## Polar metabolites in cecal contents of high-fat-fed 129S6 versus C57BL/6J male mice

Male C57BL/6J mice, which readily become obese and insulin resistant on a high-fat diet, were compared with metabolic-syndrome-resistant 129S6 mice. Both were fed a diet with 60% of calories from fat for 12 weeks and fasted briefly before cecal contents were collected. Polar metabolites were measured by hydrophilic-interaction chromatography with negative-mode mass spectrometry. The two strains came from different vendors, so their gut microbiota differ as well as their genetics.

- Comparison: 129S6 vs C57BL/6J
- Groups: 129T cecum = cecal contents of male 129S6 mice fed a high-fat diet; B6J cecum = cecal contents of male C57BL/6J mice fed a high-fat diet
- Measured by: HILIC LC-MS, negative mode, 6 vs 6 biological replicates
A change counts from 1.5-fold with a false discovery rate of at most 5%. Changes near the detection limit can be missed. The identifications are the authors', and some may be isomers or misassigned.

Of 38 compounds compared, 12 were higher and 4 lower in “129T cecum” than in “B6J cecum”.

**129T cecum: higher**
molecule	factor	consistent_replicates
Taurodeoxycholic acid or Taurochenodeoxycholic acid	9.2x	6/6
2-Oxoglutaric acid	8x	6/6
Fumaric acid or Maleic acid	6.1x	6/6
Malonic acid	5.7x	6/6
Sebacic acid	3.3x	6/6
2-Oxoisovaleric acid	2.9x	6/6
Sorbitol	2.7x	6/6
3-Methyl-2-oxovaleric acid or 4-Methyl-2-oxovaleric acid	2.6x	6/6
Hexose	2x	6/6
2-Hydroxyglutaric acid	1.9x	6/6
Glutamic acid	1.7x	6/6
Adenine	1.6x	6/6

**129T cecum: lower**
name	factor	consistent_replicates
Indolelactic acid	150x	6/6
Erythronic acid or Threonic acid	2.4x	6/6
Uridine	2.3x	6/6
2-Hydroxy-3-methylvaleric acid or Hydroxyisocaproic acid	1.8x	6/6

The largest difference is indolelactic acid, a tryptophan product of gut bacteria, which is far lower in 129S6 cecum. Several TCA-cycle intermediates (2-oxoglutarate, fumarate) and a taurine-conjugated bile acid are higher in 129S6. Because strain and vendor go together, these differences may reflect the microbiome as much as host genotype.